## PF3D7_1311300, ATP synthase subunit gamma, Plasmodium falciparum

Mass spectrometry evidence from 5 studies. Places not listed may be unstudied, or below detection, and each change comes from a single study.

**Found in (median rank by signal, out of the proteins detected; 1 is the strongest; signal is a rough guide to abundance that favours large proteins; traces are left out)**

gametocytes  rank 540 of 4300 (1 study)
stage V gametocytes  rank 400 of 2300 (1 study)
cultured cells  rank 1000 of 3800 (2 studies, 680 to 1400)
cultured cells (Plasmodium falciparum with Homo sapiens)  rank 1400 of 2600 (1 study)
asexual blood stage (Plasmodium falciparum with Homo sapiens)  rank 2500 of 5900 (1 study)

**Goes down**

GD1 knockout vs wild type, day 5 [Plasmodium falciparum gametocytes in cultured human red blood cells]: 1.9-fold (n=5)